## Homo sapiens STAT5A Signal transducer and activator of transcription 5A [P42229] (entries 1 to 150 of 301)

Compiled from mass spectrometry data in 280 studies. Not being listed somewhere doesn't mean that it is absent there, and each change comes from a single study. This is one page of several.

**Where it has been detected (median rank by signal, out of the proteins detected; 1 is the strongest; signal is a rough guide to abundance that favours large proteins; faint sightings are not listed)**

  H460 cells  #200 of 6500 (1 study)
  peripheral blood mononuclear cells  #280 of 6300 (3 studies, 270 to 1200)
  hematopoietic stem cells  #280 of 3500 (1 study)
  TEX cells  #530 of 6800 (1 study)
  adipocytes  #400 of 3700 (2 studies, 330 to 470)
  T2 cells  #450 of 4700 (1 study)
  lymphoma cell lines  #670 of 9100 (1 study)
  ME-1 cells  #540 of 5800 (1 study)
  induced regulatory T cells  #430 of 3500 (1 study)
  CD34+ hematopoietic stem/progenitor cells  #620 of 7000 (1 study)
  MOLT-4 cells  #580 of 5600 (2 studies, 500 to 660)
  thymus  #430 of 3100 (1 study)
  UT-7 cells  #620 of 5900 (1 study)
  RC-K8 cells  #730 of 7800 (1 study)
  SET-2 cells  #670 of 5900 (1 study)
  monocyte-derived mature dendritic cells (Homo sapiens with Human alphaherpesvirus 1)  #540 of 3900 (1 study)
  CD34+ bone marrow cells  #570 of 4100 (1 study)
  conventional CD4+ T cells  #520 of 3000 (1 study)
  mobilized peripheral blood CD34+ cells  #890 of 8300 (1 study)
  T-ALL cells  #840 of 7500 (1 study)
  regulatory T cells  #550 of 3100 (1 study)
  acute myeloid leukemia cells  #670 of 4300 (1 study)
  activated CD4+ T cells  #600 of 3400 (1 study)
  mature monocyte-derived dendritic cells (Homo sapiens with human herpesvirus 2)  #650 of 3800 (1 study)
  monocyte-derived mature dendritic cells  #680 of 3900 (1 study)
  NALM-6 cells  #980 of 8100 (1 study)
  mature monocyte-derived dendritic cells (Homo sapiens with human herpesvirus 1)  #670 of 3800 (1 study)
  CD3+ T cells  #610 of 3100 (1 study)
  monocyte-derived mature dendritic cells (Homo sapiens with Human alphaherpesvirus 2)  #720 of 3900 (1 study)
  umbilical cord blood  #540 of 2200 (1 study)
  K562 cells  #900 of 5900 (23 studies, middle half 500 to 1000)
  CD8+ T cells  #620 of 2800 (2 studies, 610 to 620)
  KG-1a cells  #920 of 6000 (1 study)
  KBM-7 cells  #1000 of 7500 (1 study)
  blood platelets  #730 of 3700 (2 studies, 390 to 1100)
  blood neutrophils  #780 of 4100 (3 studies, 770 to 1200)
  CD4+ T cells  #1100 of 7700 (3 studies, 700 to 2600)
  mature monocyte-derived dendritic cells  #780 of 3800 (1 study)
  CD8+ CAR-T cells  #1000 of 6400 (1 study)
  nasal mucosa  #820 of 4000 (1 study)
  lymphoblastoid cells  #810 of 3600 (2 studies, 580 to 1000)
  KG-1 cells  #1000 of 6000 (1 study)
  HEL cells  #1000 of 5500 (1 study)
  B cells  #990 of 4900 (2 studies, 680 to 1300)
  platelets  #840 of 3500 (5 studies, 650 to 1500)
  leukemic stem/progenitor cells  #1300 of 7800 (1 study)
  testis  #1100 of 5700 (1 study)
  AML cells  #1100 of 5700 (3 studies, 1000 to 1300)
  HEL92.1.7 cells  #1200 of 5800 (1 study)
  neutrophils  #950 of 3800 (2 studies, 920 to 990)
  SD-1 cells  #1300 of 5700 (1 study)
  NB4 cells  #1300 of 6000 (1 study)
  LOUCY cells  #1000 of 3600 (1 study)
  MEL202 R625G-DEG cells  #1600 of 7900 (1 study)
  peripheral blood leukemia cells  #1300 of 5600 (3 studies, 1200 to 1700)
  sperm  #1500 of 6800 (2 studies, 1200 to 1700)
  bronchoalveolar lavage fluid  #1200 of 4600 (1 study)
  HL-60 cells  #1400 of 5800 (2 studies, 900 to 1800)
  T cells  #1200 of 4400 (5 studies, 300 to 3300)
  monocyte-derived macrophages  #1200 of 3900 (8 studies, middle half 1000 to 1600)
  AML blasts  #1400 of 5800 (2 studies, 1000 to 1800)
  visceral adipose tissue  #910 of 2300 (1 study)
  naive T cells  #1400 of 5400 (1 study)
  PEER cells  #1100 of 3400 (1 study)
  OCI-AML5 cells  #1500 of 5900 (1 study)
  adrenal medulla  #970 of 2400 (1 study)
  Kasumi-1 cells  #1400 of 5200 (2 studies, 840 to 2000)
  high-grade glioma  #1400 of 4600 (1 study)
  skin-derived mast cells  #1300 of 4100 (1 study)
  HMy2.C1R cells  #1800 of 7700 (1 study)
  PANC-1 cells  #1800 of 7800 (3 studies, 1700 to 5000)
  bone marrow  #1300 of 3800 (2 studies, 960 to 1600)
  CD4+CCR6+ T cells  #1500 of 5000 (1 study)
  peripheral blood AML blasts  #1600 of 5500 (1 study)
  subcutaneous adipose tissue  #1400 of 3900 (3 studies, 910 to 1600)
  chronic lymphocytic leukemia cells  #1300 of 3600 (2 studies, 860 to 1800)
  memory T cells  #1600 of 5500 (1 study)
  iPSC-derived microglia  #1800 of 6700 (2 studies, 1300 to 2300)
  pleura  #1700 of 5500 (1 study)
  MOLM-13 cells  #1700 of 5800 (3 studies, 1500 to 2200)
  kidney tubules  #1600 of 5000 (1 study)
  breast tumor  #1700 of 5700 (2 studies, 1300 to 2200)
  monocyte-derived dendritic cells  #1100 of 2100 (1 study)
  CCRF-CEM cells  #1400 of 3600 (1 study)
  brown adipocytes  #1300 of 3100 (1 study)
  peripheral blood leukocytes  #1500 of 4100 (1 study)
  foreskin fibroblasts  #2100 of 7200 (1 study)
  embryoid bodies  #2100 of 7200 (1 study)
  adrenal gland  #2000 of 6300 (3 studies, 1200 to 2400)
  P12-ICHIKAWA cells  #1500 of 3300 (1 study)
  THP-1 macrophages (Homo sapiens with Vaccinia virus)  #2100 of 7200 (1 study)
  tonsil  #1800 of 5000 (1 study)
  cholangiocytes  #2200 of 7500 (1 study)
  SKM-1 cells  #2000 of 6000 (1 study)
  ML-2 cells  #2000 of 5800 (1 study)
  HSB-2 cells  #1500 of 3300 (1 study)
  LM3 cells  #1900 of 5300 (1 study)
  kidney tubular epithelial cells  #2500 of 9200 (1 study)
  PL-21 cells  #2000 of 5700 (1 study)
  THP-1 macrophages  #2000 of 5500 (3 studies, 1800 to 3100)
  colon submucosa/wall  #1500 of 3000 (1 study)
  MOLT-16 cells  #1600 of 3400 (1 study)
  K029A cells  #2200 of 6600 (1 study)
  OCI-AML2 cells  #2100 of 6100 (1 study)
  macrophages  #1700 of 3600 (2 studies, 1200 to 2200)
  thyroid  #1200 of 1900 (1 study)
  UPMM3 cells  #1600 of 3200 (1 study)
  UPMM2 cells  #1500 of 3000 (1 study)
  CD8+ T cell clones  #1500 of 2800 (1 study)
  low-grade serous ovarian cancer cells  #1600 of 3400 (1 study)
  low-density neutrophils  #1600 of 3200 (1 study)
  WM239A cells  #2400 of 7200 (1 study)
  GP2d cells  #2300 of 6200 (1 study)
  HCCLM3 cells  #2200 of 5800 (1 study)
  skin  #1900 of 4200 (4 studies, 240 to 2400)
  mesenchymal stem cells  #2600 of 7500 (1 study)
  melanoma  #2300 of 6100 (2 studies, 1500 to 3100)
  left atrium  #2200 of 5300 (1 study)
  SEM cells  #2700 of 8100 (1 study)
  EOL-1 cells  #2300 of 5900 (1 study)
  urothelial cells  #2600 of 7500 (1 study)
  SW1463 cells  #2800 of 8600 (1 study)
  urothelial cells (Homo sapiens with BK polyomavirus)  #2700 of 7500 (1 study)
  iPSC-derived macrophages  #2100 of 4500 (4 studies, 1500 to 3300)
  renal proximal tubular epithelial cells  #2700 of 7500 (1 study)
  monocytes  #1800 of 3400 (2 studies, 1700 to 2000)
  circulating osteoprogenitor cells  #1700 of 2900 (1 study)
  renal proximal tubular epithelial cells (Homo sapiens with BK polyomavirus)  #2700 of 7500 (1 study)
  right atrium  #2300 of 5200 (2 studies, 2200 to 2400)
  pheochromocytoma cells  #1900 of 3600 (1 study)
  MV4-11 cells  #2700 of 7400 (3 studies, 2200 to 4800)
  Hs 578T cells  #2400 of 5600 (2 studies, 2200 to 2600)
  esophagus  #2500 of 6000 (1 study)
  RS4;11 cells  #2500 of 5800 (1 study)
  fibroblasts (Homo sapiens with Murine respirovirus)  #2800 of 7300 (1 study)
  HFFF-TERT fibroblasts (Homo sapiens with human cytomegalovirus)  #2500 of 5800 (1 study)
  UPMD2 cells  #1800 of 3200 (1 study)
  fibroblastic foci  #1700 of 2700 (1 study)
  THP-1 cells  #2400 of 5200 (4 studies, 910 to 3700)
  microglia  #2800 of 7200 (1 study)
  MUTZ-3 cells  #2200 of 4200 (1 study)
  head and neck squamous cell carcinoma tumor  #3200 of 9200 (1 study)
  pancreatic islets  #2300 of 4700 (1 study)
  SIG-M5 cells  #2600 of 5800 (1 study)
  gingival fibroblasts (Homo sapiens with Human alphaherpesvirus 1)  #2500 of 5200 (1 study)
  colon mucosa  #2400 of 4900 (1 study)
  Mono-Mac-6 cells  #2700 of 6000 (1 study)
  fibroblasts  #2900 of 7000 (2 studies, 2800 to 3000)
  cartilage chondrocytes  #1900 of 3100 (1 study)
  breast  #2900 of 6600 (2 studies, 1500 to 4300)